PGM2L1, Glucose 1,6-bisphosphate synthase, Macaca mulatta

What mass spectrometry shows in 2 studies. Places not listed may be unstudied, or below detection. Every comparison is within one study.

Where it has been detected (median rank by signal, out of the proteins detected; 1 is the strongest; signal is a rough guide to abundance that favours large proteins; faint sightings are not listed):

• superior temporal gyrus | rank 550 of 6000 (1 study)
• frontal pole | rank 590 of 6000 (1 study)
• hippocampus | rank 610 of 5800 (1 study)
• hypothalamus | rank 670 of 6100 (1 study)
• supramarginal gyrus | rank 760 of 6200 (1 study)
• kidney | rank 1000 of 5900 (1 study)
• fallopian tube | rank 1200 of 6400 (1 study)
• entorhinal cortex | rank 800 of 1300 (1 study)
• ovary | rank 2100 of 4400 (1 study)
• pituitary gland | rank 2900 of 7200 (1 study)
• thymus | rank 4300 of 6800 (1 study)
• spleen | rank 4400 of 6400 (1 study)
• adrenal gland | rank 4900 of 7100 (1 study)